# Chlamydomonas reinhardtii CHLRE_09g410650v5 – ATP phosphoribosyltransferase

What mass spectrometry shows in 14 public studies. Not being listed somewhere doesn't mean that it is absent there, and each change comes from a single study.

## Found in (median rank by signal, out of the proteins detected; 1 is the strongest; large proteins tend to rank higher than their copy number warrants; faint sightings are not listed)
• cultured cells [no. 610 of 2600 (13 studies, middle half 500 to 740)]

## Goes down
• very low CO2 (24 h) vs high CO2, in wild type [Chlamydomonas reinhardtii CC-4349 cells grown photoautotrophically]: 1.6× (n=6)

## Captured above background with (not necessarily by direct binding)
• uL5c-HA pull-down vs untagged control, both after 15 min at 40 °C [anti-HA pull-downs of plastid ribosomes (uL5c-HA) from Chlamydomonas reinhardtii CC-1690 cells vs anti-HA pull-downs from Chlamydomonas reinhardtii CC-1690 cells without HA-tagged protein]: 6.7× (n=3)